== Proteome of purified Bacillus subtilis subsp. natto endospores ==

Endospores of Bacillus subtilis subsp. natto, the strain used to ferment soybeans into natto, were purified and digested with pTRUST, an ionic liquid-assisted preparation that helps solubilize the resistant spore coat. Proteins were identified by shotgun LC-MS/MS and quantified by spectral counting.

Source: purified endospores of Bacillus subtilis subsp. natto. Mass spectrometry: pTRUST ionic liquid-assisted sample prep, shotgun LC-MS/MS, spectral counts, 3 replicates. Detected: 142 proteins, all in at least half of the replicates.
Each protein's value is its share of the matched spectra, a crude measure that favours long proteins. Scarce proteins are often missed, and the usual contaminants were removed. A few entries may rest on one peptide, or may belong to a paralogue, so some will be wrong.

1. Spore coat protein A (cotA) — 110000 ppm
2. Biofilm-surface layer protein BslB (yuaB) — 100000 ppm
3. Morphogenic protein (cotE) — 94000 ppm
4. Translocation-dependent anti spore component (tasA) — 46000 ppm
5. LysM peptidoglycan-binding domain-containing protein (yaaH) — 38000 ppm
6. Spore coat-associated protein (cotJC) — 31000 ppm
7. Spore coat protein GerQ (ywdL) — 27000 ppm
8. Sporulation protein YdcC (ydcC) — 24000 ppm
9. superoxide dismutase (sodF) — 22000 ppm
10. Extracellular serine protease (vpr) — 22000 ppm
11. Stage IV sporulation protein A (spoIVA) — 21000 ppm
12. yodI — 21000 ppm
13. Manganese catalase (yjqC) — 21000 ppm
14. Spore coat protein C (BSNT_08346) — 20000 ppm
15. Cation_ATPase_N domain-containing protein (yloB) — 17000 ppm
16. Protein-glutamine gamma-glutamyltransferase (tgl) — 15000 ppm
17. Spore coat protein SA (cotSA) — 15000 ppm
18. YfkD-like protein (yfkD) — 15000 ppm
19. NAD(P)-dependent oxidoreductase (yhxC) — 14000 ppm
20. Rubrerythrin domain-containing protein (yhjR) — 13000 ppm
21. Beta-hexosaminidase (ybbD) — 12000 ppm
22. Spore coat protein CotH (BSNT_10249) — 11000 ppm
23. serine-type D-Ala-D-Ala carboxypeptidase (dacF) — 11000 ppm
24. serine-type D-Ala-D-Ala carboxypeptidase (dacB) — 9200 ppm
25. Alkaline phosphatase A (phoA) — 9200 ppm
26. Spore coat protein CotG (BSNT_10251) — 8700 ppm
27. Cell wall hydrolase (cwlJ) — 8200 ppm
28. Inner spore coat protein (yuzC) — 8200 ppm
29. Spore coat protein S (cotS) — 8000 ppm
30. Spore coat protein (yxeE) — 7700 ppm
31. VCBS repeat-containing protein (yybI) — 7500 ppm
32. Morphogenetic protein associated with SpoVID (safA) — 7400 ppm
33. Hemagglutinin-neuraminidase (yjdH) — 6900 ppm
34. Collagen-like protein (BSNT_07103) — 6500 ppm
35. Elongation factor Tu (tuf) — 5900 ppm
36. APH domain-containing protein (ytaA) — 5900 ppm
37. Stage III sporulation protein AG (spoIIIAG) — 5300 ppm
38. Thioredoxin (trxA) — 4800 ppm
39. RNA-binding protein Hfq (hfq) — 4600 ppm
40. Amidase_6 domain-containing protein (yhbB) — 4600 ppm
41. Sporulation protein (ydhD) — 4400 ppm
42. NodB homology domain-containing protein (yfjS) — 4400 ppm
43. CotJB domain-containing protein (BSNT_07069) — 4200 ppm
44. Biofilm-surface layer protein BslB (yweA) — 3900 ppm
45. Transcriptional regulator (BSNT_09690) — 3500 ppm
46. Sporulation protein YabP (yabP) — 3300 ppm
47. Peptidase M42 (yhfE) — 3200 ppm
48. Sporulation protein YqfD (yqfD) — 3200 ppm
49. Sporulation peptidase YabG (yabG) — 2900 ppm
50. Oligoendopeptidase F (yjbG) — 2700 ppm
51. YhcN/YlaJ family sporulation lipoprotein (yhcN) — 2700 ppm
52. SGNH_hydro domain-containing protein (ycsK) — 2600 ppm
53. D4FX61 — 2500 ppm
54. Spore germination protein (gerPC) — 2400 ppm
55. ATP synthase subunit c (atpE) — 2300 ppm
56. Spore coat protein (BSNT_07677) — 2300 ppm
57. Alpha/beta hydrolase (yisY) — 2200 ppm
58. Xaa-Pro dipeptidase (yqhT) — 2200 ppm
59. 30S ribosomal protein S14 (rpsN) — 2200 ppm
60. Spore protein (BSNT_09373) — 2100 ppm
61. Peptidyl-prolyl cis-trans isomerase (ppiB) — 2000 ppm
62. Spore coat protein YutH (yutH) — 2000 ppm
63. Acyl carrier protein (acpP) — 2000 ppm
64. Malate dehydrogenase (mdh) — 2000 ppm
65. NodB homology domain-containing protein (ybaN) — 2000 ppm
66. LysM domain-containing protein (ykuD) — 1900 ppm
67. Serine protease (mpr) — 1900 ppm
68. DUF2624 domain-containing protein (yqfT) — 1800 ppm
69. Spore protein (BSNT_07407) — 1800 ppm
70. Superoxide dismutase (sodA) — 1700 ppm
71. Senescence domain-containing protein (BSNT_07661) — 1700 ppm
72. Hydrolase_4 domain-containing protein (yqkD) — 1600 ppm
73. BsuPI domain-containing protein (BSNT_07545) — 1600 ppm
74. Non-specific DNA-binding protein HBsu (hbs) — 1500 ppm
75. Surfactin non-ribosomal peptide synthetase SrfAA (BSNT_06684) — 1500 ppm
76. Peptidyl-prolyl cis-trans isomerase (BSNT_08738) — 1400 ppm
77. SLT domain-containing protein (BSNT_07749) — 1400 ppm
78. Pyr_redox_2 domain-containing protein (yumB) — 1300 ppm
79. Uncharacterized protein (ytxO) — 1300 ppm
80. 1-pyrroline-5-carboxylate dehydrogenase (ycgN) — 1300 ppm
81. yckD — 1300 ppm
82. BSNT_09110 — 1200 ppm
83. Squalene-hopene cyclase (sqhC) — 1100 ppm
84. Oligopeptide ABC transporter, binding protein (oppA) — 1100 ppm
85. Chaperonin GroEL (groEL) — 1100 ppm
86. 3-ketoacyl-(Acyl-carrier-protein) reductase (ytkK) — 1000 ppm
87. GTP-binding protein YqeH (yqeH) — 1000 ppm
88. 1-deoxy-D-xylulose-5-phosphate synthase (dxs) — 1000 ppm
89. 4-hydroxy-tetrahydrodipicolinate synthase (dapA) — 1000 ppm
90. Sporulation protein (BSNT_07627) — 1000 ppm
91. Glucose-1-dehydrogenase (gdh) — 1000 ppm
92. YncE family protein (ywhK) — 930 ppm
93. Cyclic di-AMP receptor A (yaaQ) — 910 ppm
94. DUF3298/DUF4163 domain-containing protein (BSNT_10574) — 900 ppm
95. LTD domain-containing protein (yvnB) — 900 ppm
96. Phosphotransferase system (PTS) mannose-specific enzyme IIBCA component (manP) — 890 ppm
97. LPXTG cell wall anchor domain-containing protein (yhcR) — 890 ppm
98. PNPLA domain-containing protein (yqhO) — 880 ppm
99. Signal transduction histidine-protein kinase/phosphatase DegS (degS) — 770 ppm, found in 2 of 3
100. A0A060PP70 — 760 ppm
101. D4G5A8 — 760 ppm
102. Spore coat protein Z (cotZ) — 750 ppm
103. Alpha-D-galactoside galactohydrolase (melA) — 750 ppm
104. Alanine racemase (alr) — 750 ppm
105. Spore coat protein Y (cotY) — 740 ppm
106. ThiF domain-containing protein (yrvM) — 650 ppm
107. Thioredoxin domain-containing protein (yneN) — 650 ppm
108. Sporulation protein YqfC (yqfC) — 640 ppm
109. Co-chaperonin GroES (groES) — 630 ppm
110. HTH lysR-type domain-containing protein (yrdQ) — 630 ppm
111. Alkaline phosphatase III (phoB) — 620 ppm
112. Arginase (rocF) — 600 ppm, found in 2 of 3
113. Spore cortex biosynthesis protein YabQ (yabQ) — 600 ppm, found in 2 of 3
114. Menaquinol:cytochrome c oxidoreductase, iron-sulfur subunit (qcrA) — 540 ppm, found in 2 of 3
115. DNA-directed RNA polymerase subunit beta (rpoB) — 510 ppm, found in 2 of 3
116. DUF2931 family protein (BSNT_07094) — 510 ppm
117. ABC transporter substrate-binding protein (yqiX) — 510 ppm
118. Glutamate dehydrogenase (rocG) — 510 ppm
119. Hsp20/alpha crystallin family protein (BSNT_10709) — 510 ppm
120. N-acetylmuramoyl-L-alanine amidase (cwlD) — 490 ppm, found in 2 of 3
121. 30S ribosomal protein S4 (rpsD) — 490 ppm, found in 2 of 3
122. DedA family protein (yngC) — 490 ppm, found in 2 of 3
123. ATP-dependent zinc metalloprotease FtsH (ftsH) — 400 ppm, found in 2 of 3
124. 2-dehydropantoate 2-reductase (ylbQ) — 400 ppm, found in 2 of 3
125. Segregation and condensation protein A (scpA) — 400 ppm, found in 2 of 3
126. Peptidase M48 (yhfN) — 380 ppm
127. Mobilization protein (mob) — 380 ppm
128. Pectate lyase (pel) — 380 ppm
129. Toxic anion resistance protein (yaaN) — 380 ppm
130. Protein LiaH (yvqH) — 380 ppm
131. Cysteine dioxygenase (yubC) — 380 ppm
132. 2-succinylbenzoate--CoA ligase (menE) — 380 ppm
133. Stage V sporulation protein (spoVB) — 380 ppm
134. Dipicolinate synthase subunit B (spoVFB) — 380 ppm
135. Phosphocarrier protein HPr (ptsH) — 380 ppm
136. SGNH_hydro domain-containing protein (BSNT_08300) — 380 ppm
137. Spore protein (BSNT_09751) — 380 ppm
138. 30S ribosomal protein S3 (rpsC) — 380 ppm, found in 2 of 3
139. Cell wall-associated protein (wprA) — 370 ppm, found in 2 of 3
140. UDP-N-acetylglucosamine--N-acetylmuramyl-(pentapeptide) pyrophosphoryl-undecaprenol N-acetylglucosamine transferase (murG) — 370 ppm, found in 2 of 3
141. Catalase (katE) — 370 ppm, found in 2 of 3
142. Nitric oxide-sensing transcriptional repressor NsrR (yhdE) — 360 ppm, found in 2 of 3

The list is led by spore coat proteins: the laccase CotA, the morphogenetic proteins CotE, SafA and SpoIVA, and coat components such as GerQ, CotG, CotH, CotS and CotSA. The biofilm matrix proteins TasA and YuaB (BslA) also rank highly. They may be carried over from the extracellular matrix of the sporulating culture, as well as being associated with the spore itself.